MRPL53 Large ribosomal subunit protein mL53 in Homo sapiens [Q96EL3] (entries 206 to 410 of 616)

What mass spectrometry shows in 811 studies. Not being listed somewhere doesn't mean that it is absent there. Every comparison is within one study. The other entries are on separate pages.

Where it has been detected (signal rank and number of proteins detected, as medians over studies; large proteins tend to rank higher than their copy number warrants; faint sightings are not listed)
- A549 cells  rank 2500 of 6200 (25 studies, middle half 1700 to 2900)
- OCI-AML3 cells  rank 2200 of 5200 (2 studies, 2200 to 2300)
- H1975 cells  rank 1700 of 3000 (1 study)
- LGG275 astrocytoma cells  rank 2300 of 5300 (1 study)
- brain endothelial cells  rank 2900 of 8500 (1 study)
- RS4;11 cells  rank 2400 of 5800 (1 study)
- mature monocyte-derived dendritic cells (Homo sapiens with human herpesvirus 2)  rank 2000 of 3800 (1 study)
- monocyte-derived macrophages  rank 2500 of 6300 (2 studies)
- 1321N1 cells  rank 3300 of 11000 (1 study)
- ME-1 cells  rank 2400 of 5800 (1 study)
- iPSC-derived dopaminergic neurons  rank 3000 of 8800 (1 study)
- HepaRG cells  rank 1600 of 2400 (1 study)
- epithelial cells  rank 1700 of 2900 (1 study)
- NB4 cells  rank 2500 of 6000 (1 study)
- temporal cortex  rank 2300 of 5300 (1 study)
- SW480 and SW620 cells  rank 1900 of 3700 (1 study)
- MIA PaCa-2 cells  rank 2500 of 6100 (8 studies, middle half 2300 to 3200)
- peripheral blood mononuclear cells  rank 2500 of 5900 (2 studies, 2400 to 2600)
- SKM-1 cells  rank 2500 of 6000 (1 study)
- pelvis  rank 2400 of 5400 (1 study)
- UT-7 cells  rank 2500 of 5900 (1 study)
- PNT1A cells  rank 2400 of 5300 (1 study)
- RPE1 cells  rank 2200 of 4600 (3 studies, 1100 to 3500)
- umbilical vein endothelial cells  rank 2600 of 6500 (1 study)
- HCC1937 cells  rank 2100 of 4100 (1 study)
- Caki-1 cells  rank 1900 of 3400 (1 study)
- IMR-32 cells  rank 1800 of 3200 (1 study)
- SK-HEP-1 cells  rank 2000 of 3600 (1 study)
- thyroid  rank 1500 of 2200 (1 study)
- K562 cells  rank 2600 of 6100 (17 studies, middle half 2300 to 3500)
- Mono-Mac-6 cells  rank 2500 of 6000 (1 study)
- iPSC-derived microglia  rank 2700 of 6700 (2 studies, 1900 to 3400)
- pancreatic islets  rank 2700 of 6900 (1 study)
- cardiac organoids  rank 2400 of 5200 (2 studies, 2100 to 2600)
- NCI-H1975 cells  rank 2900 of 7900 (1 study)
- right atrium  rank 2400 of 5200 (2 studies, 2100 to 2700)
- CuFi-5 cells  rank 2000 of 3700 (1 study)
- embryonic stem cells  rank 2800 of 7100 (6 studies, 1200 to 4200)
- HD-MB03 cells  rank 2200 of 4300 (2 studies, 1900 to 2500)
- OCI cells  rank 1800 of 2900 (1 study)
- cancer-associated fibroblasts  rank 2700 of 6700 (2 studies, 2300 to 3200)
- DKFZ-BT40 cells  rank 2500 of 5600 (1 study)
- H1792 cells  rank 1800 of 2900 (1 study)
- HT-1080 cells  rank 2700 of 6600 (4 studies, 1400 to 3200)
- SD-1 cells  rank 2500 of 5700 (1 study)
- pancreatic cancer cell lines  rank 2000 of 3500 (1 study)
- THP-1 cells  rank 2600 of 6000 (11 studies, middle half 2300 to 3000)
- breast cell lines  rank 1600 of 2300 (1 study)
- BT-474 cells  rank 2600 of 6100 (3 studies, 2100 to 3700)
- gastric cancer cell lines  rank 2900 of 7500 (1 study)
- HK-2 cells (Homo sapiens with Severe acute respiratory syndrome coronavirus 2)  rank 2200 of 4300 (1 study)
- SK-N-BE(2) cells (Homo sapiens with Human alphaherpesvirus 3)  rank 2500 of 5600 (1 study)
- KM12C cells  rank 2800 of 6800 (1 study)
- A549 cells (Homo sapiens with Influenza A virus)  rank 2800 of 7100 (4 studies, 2400 to 4000)
- left atrium  rank 2500 of 5300 (1 study)
- proximal tubular epithelial cells  rank 2700 of 6400 (1 study)
- OMM2.3 cells  rank 1900 of 3300 (1 study)
- HEL92.1.7 cells  rank 2600 of 5800 (1 study)
- kidney cortex  rank 2700 of 6200 (1 study)
- colorectal cancer organoids  rank 2700 of 6300 (2 studies, 1900 to 3500)
- lung adenocarcinoma cells  rank 2900 of 7100 (2 studies, 960 to 4800)
- EOL-1 cells  rank 2600 of 5900 (1 study)
- imBMEP-A cells  rank 2000 of 3500 (1 study)
- iPSC-derived midbrain dopaminergic neurons  rank 2800 of 6800 (2 studies, 1600 to 4000)
- BLM cells  rank 3000 of 7700 (1 study)
- WM239A cells  rank 2900 of 7200 (1 study)
- colon goblet cells  rank 2800 of 6800 (1 study)
- liver endothelial cells  rank 3200 of 8400 (1 study)
- T-ALL cells  rank 3000 of 7500 (1 study)
- SUM159PT cells  rank 2700 of 6000 (4 studies, 1700 to 3500)
- low-grade serous ovarian carcinoma cell lines  rank 2600 of 5500 (1 study)
- heart left ventricle  rank 2900 of 6800 (2 studies, 2800 to 2900)
- KG-1 cells  rank 2700 of 6000 (1 study)
- skeletal muscle  rank 1800 of 2700 (1 study)
- induced neurons  rank 2900 of 6800 (4 studies, 1800 to 3800)
- gingival fibroblasts (Homo sapiens with Human alphaherpesvirus 1)  rank 2500 of 5200 (1 study)
- MelJuSo cells  rank 2800 of 6700 (1 study)
- enteroids  rank 2800 of 6300 (1 study)
- keratinocytes  rank 2200 of 4000 (3 studies, 2000 to 2200)
- naive pluripotent stem cells  rank 2300 of 4300 (1 study)
- Caco-2 cells  rank 2600 of 5700 (4 studies, 1400 to 4500)
- BeWo b30 cells  rank 2200 of 4000 (1 study)
- hematopoietic stem cells  rank 2100 of 3500 (1 study)
- MOLM-13 cells  rank 3100 of 7600 (2 studies, 2600 to 3500)
- melanoma  rank 3000 of 7300 (3 studies, 2900 to 4900)
- Merkel cell carcinoma xenograft tumor (Homo sapiens with Mus musculus)  rank 3700 of 11000 (1 study)
- HaCaT cells (Homo sapiens with Human alphaherpesvirus 1)  rank 2700 of 5800 (1 study)
- 1BR3-hTERT cells  rank 3100 of 7400 (1 study)
- blood outgrowth endothelial cells  rank 3300 of 8300 (1 study)
- UM-UC-3 cells  rank 2600 of 5200 (1 study)
- internal thoracic artery endothelial cells  rank 2000 of 3000 (1 study)
- KG-1a cells  rank 2800 of 6000 (1 study)
- AC16 cells  rank 2900 of 6500 (2 studies, 2100 to 3700)
- Caki-2 cells  rank 2100 of 3300 (1 study)
- HAP1 cells  rank 3000 of 7000 (10 studies, middle half 2600 to 3600)
- intestinal organoid monolayers (Homo sapiens with microbial community)  rank 2900 of 6300 (1 study)
- H4 neuroglioma cells  rank 2100 of 3500 (1 study)
- Kasumi-1 cells  rank 2600 of 5200 (2 studies, 1900 to 3400)
- HMEC-1 cells  rank 2100 of 3300 (1 study)
- T2 cells  rank 2500 of 4700 (1 study)
- LS180 cells  rank 3800 of 11000 (1 study)
- Huh7 cells (Homo sapiens with Severe acute respiratory syndrome coronavirus 2)  rank 2800 of 5900 (2 studies, 2400 to 3200)
- NLF cells  rank 2200 of 3600 (1 study)
- BT40 cells  rank 2500 of 4600 (1 study)
- pancreas  rank 2700 of 5400 (2 studies, 2100 to 3300)
- SNU-C5 cells (Homo sapiens with Escherichia coli)  rank 3500 of 9100 (1 study)
- HaCaT cells  rank 2600 of 4900 (6 studies, 1200 to 4300)
- patient-derived glioblastoma cells  rank 2400 of 4100 (1 study)
- interventricular septum  rank 2700 of 5400 (1 study)
- N/TERT keratinocytes  rank 2500 of 4700 (1 study)
- thyroid gland  rank 2300 of 4000 (1 study)
- ACHN cells  rank 2200 of 3400 (1 study)
- MOLT-4 cells  rank 2800 of 5600 (2 studies, 2700 to 2800)
- heart  rank 2200 of 3600 (2 studies, 1600 to 2800)
- HUVEC-CS cells  rank 2900 of 5900 (1 study)
- MDA-MB-468 cells  rank 3100 of 6700 (3 studies, 1900 to 4400)
- prostate cancer organoids  rank 3200 of 7100 (1 study)
- choroid plexus organoids  rank 3000 of 6300 (1 study)
- embryoid bodies  rank 3200 of 7200 (1 study)
- SNU-C5 cells  rank 3400 of 8000 (1 study)
- endometrium  rank 2400 of 4000 (1 study)
- hTERT RPE-1 cells  rank 3200 of 7100 (3 studies, 2100 to 4300)
- EGI-1 cells  rank 2900 of 5800 (1 study)
- OE33 cells  rank 2600 of 4600 (2 studies, 2400 to 2700)
- THP-1 cells (Homo sapiens with Mycobacterium marinum)  rank 2100 of 3100 (1 study)
- LNCaP AI cells  rank 3100 of 6700 (1 study)
- Calu-3 cells (Homo sapiens with Severe acute respiratory syndrome coronavirus 2)  rank 3300 of 7400 (4 studies, 2300 to 4600)
- DAOY cells  rank 2900 of 5900 (2 studies, 2700 to 3200)
- ABC-1 cells  rank 2200 of 3300 (1 study)
- skeletal muscle myotubes  rank 2200 of 3300 (1 study)
- NBL-S cells  rank 2400 of 3900 (1 study)
- mesenchymal stem cells  rank 3200 of 7200 (2 studies, 2900 to 3600)
- aortic smooth muscle cells  rank 2800 of 5300 (1 study)
- brain  rank 2800 of 5500 (2 studies, 2700 to 3000)
- lung tumor  rank 2800 of 5300 (2 studies, 2400 to 3200)
- DU145 cells  rank 3000 of 6000 (1 study)
- OMM2.5 cells  rank 2200 of 3400 (1 study)
- RKO cells  rank 3200 of 7000 (5 studies, 2700 to 4400)
- iPSC-derived retinal pigment epithelium  rank 3400 of 7600 (1 study)
- cardiac microtissue  rank 2200 of 3300 (1 study)
- OCI-AML2 cells  rank 2800 of 5200 (2 studies)
- luminal progenitor cells  rank 3000 of 5800 (1 study)
- astrocytes (Homo sapiens with Human immunodeficiency virus 1 with Severe acute respiratory syndrome coronavirus 2)  rank 2900 of 5600 (1 study)
- ovarian tumor  rank 3300 of 7300 (3 studies, 3200 to 4000)
- frontal cortex  rank 2900 of 5500 (2 studies, 2200 to 3500)
- ovarian clear cell carcinoma cells  rank 3000 of 6100 (1 study)
- SET-2 cells  rank 3000 of 5900 (1 study)
- KMS-34 cells  rank 2700 of 4700 (1 study)
- HFFF2 cells  rank 3200 of 6700 (1 study)
- kidney tubulointerstitium  rank 3200 of 6800 (1 study)
- Hep3B2.1-7 cells  rank 3200 of 6600 (1 study)
- CD4+CCR6+ T cells  rank 2800 of 5000 (1 study)
- HFFF2 cells (Homo sapiens with Human betaherpesvirus 5)  rank 3300 of 6800 (1 study)
- U937 cells  rank 3000 of 5800 (5 studies, 2700 to 4800)
- bronchial epithelial cells (Homo sapiens with Severe acute respiratory syndrome-related coronavirus)  rank 2900 of 5400 (1 study)
- blastocyst  rank 3000 of 5800 (1 study)
- tumor pericytes  rank 3000 of 5600 (1 study)
- transplanted colon organoids  rank 3200 of 6700 (1 study)
- TT cells  rank 3600 of 8100 (1 study)
- MKL-1 cells (Homo sapiens with Merkel cell polyomavirus)  rank 2500 of 3900 (1 study)
- Ishikawa cells  rank 3300 of 6800 (1 study)
- acute myeloid leukemia cells  rank 2600 of 4300 (1 study)
- patient-derived tumoroids  rank 3300 of 6600 (1 study)
- liver metastasis  rank 3400 of 7000 (1 study)
- liver  rank 3200 of 6500 (4 studies, 2900 to 5400)
- SK-MEL-28 cells  rank 4200 of 11000 (1 study)
- SW1990 cells  rank 3400 of 7000 (1 study)
- GAMG cells  rank 3400 of 7000 (2 studies, 2900 to 3800)
- left ventricle  rank 3000 of 5600 (4 studies, 1900 to 3500)
- OCI-AML5 cells  rank 3100 of 5900 (1 study)
- skin tumor  rank 3200 of 6500 (1 study)
- A673 cells  rank 3200 of 6300 (1 study)
- urothelial tumor cells  rank 2500 of 3700 (1 study)
- astrocytes  rank 2800 of 4800 (2 studies, 2300 to 3300)
- activated CD4+ T cells  rank 2400 of 3400 (1 study)
- hepatic stellate cells  rank 3300 of 6400 (1 study)
- exocrine pancreas  rank 3400 of 6700 (1 study)
- induced regulatory T cells  rank 2400 of 3500 (1 study)
- Huh7 xenograft tumor (Homo sapiens with Mus musculus)  rank 2700 of 4400 (1 study)
- chronic lymphocytic leukemia cells  rank 2600 of 4000 (2 studies, 2400 to 2800)
- astrocytes (Homo sapiens with Severe acute respiratory syndrome coronavirus 2)  rank 3100 of 5600 (1 study)
- N/TERT-1 keratinocytes  rank 3400 of 6900 (1 study)
- bronchial epithelial cells (Homo sapiens with Severe acute respiratory syndrome coronavirus 2)  rank 3000 of 5400 (1 study)
- endothelial colony forming cells  rank 3800 of 8300 (1 study)
- KM12SM cells  rank 3400 of 6700 (1 study)
- monocyte-derived mature dendritic cells (Homo sapiens with Human alphaherpesvirus 2)  rank 2600 of 3900 (1 study)
- colon  rank 3200 of 5800 (2 studies, 3100 to 3200)
- bronchial epithelial cells  rank 3100 of 5500 (1 study)
- MDA-MB-415 cells  rank 2600 of 4000 (1 study)
- brain microvascular endothelial cells  rank 2900 of 4900 (5 studies, 2100 to 3300)
- vertebra  rank 3100 of 5700 (1 study)
- LS1034 cells  rank 3700 of 7900 (1 study)
- Caco-2 cells (Homo sapiens with Severe acute respiratory syndrome coronavirus 2)  rank 3000 of 5100 (4 studies, 2100 to 3500)
- granulosa cells  rank 2800 of 4600 (2 studies, 2100 to 3500)
- kidney tubular epithelial cells  rank 4000 of 9200 (1 study)
- dermal microvascular endothelial cells  rank 3400 of 6700 (2 studies, 2400 to 4400)
- colon mucosa  rank 2700 of 4200 (3 studies, 2200 to 3000)
- cerebral organoids  rank 3300 of 6100 (3 studies, 2700 to 5100)
- HUVEC  rank 3400 of 6500 (5 studies, 2800 to 4200)
- lung microvascular endothelial cells  rank 2900 of 4600 (1 study)
- BT-20 cells  rank 3300 of 6000 (2 studies, 2000 to 4600)
- dermal fibroblasts  rank 3300 of 5900 (3 studies, 3200 to 3500)
- hepatocytes  rank 2900 of 4800 (2 studies, 2800 to 3100)
- intestinal epithelial cell monolayers  rank 3200 of 5500 (1 study)
- WaGa cells (Homo sapiens with Merkel cell polyomavirus)  rank 2700 of 4000 (1 study)